Trypanosoma cruzi Vesicle-associated membrane protein (TCDM_14444)

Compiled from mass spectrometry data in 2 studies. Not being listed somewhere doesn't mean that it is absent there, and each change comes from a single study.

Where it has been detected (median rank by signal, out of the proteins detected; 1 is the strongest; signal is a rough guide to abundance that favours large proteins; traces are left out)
- cultured cells (Trypanosoma cruzi with Rattus norvegicus): rank 1000 of 3100 (1 study)
- cultured cells: rank 2000 of 3400 (2 studies, 1600 to 2500)

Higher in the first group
- amastigotes vs epimastigotes, in Trypanosoma cruzi Sylvio X10 amastigotes purified from infected H9-C2 cardiomyocyte cultures vs Trypanosoma cruzi Sylvio X10 epimastigotes from axenic culture: 1.9x (n=4)

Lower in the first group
- cell-derived trypomastigotes vs epimastigotes, in Trypanosoma cruzi Sylvio X10 cell culture-derived trypomastigotes from infected H9-C2 cardiomyocyte cultures vs Trypanosoma cruzi Sylvio X10 epimastigotes from axenic culture: 1.3x (n=4)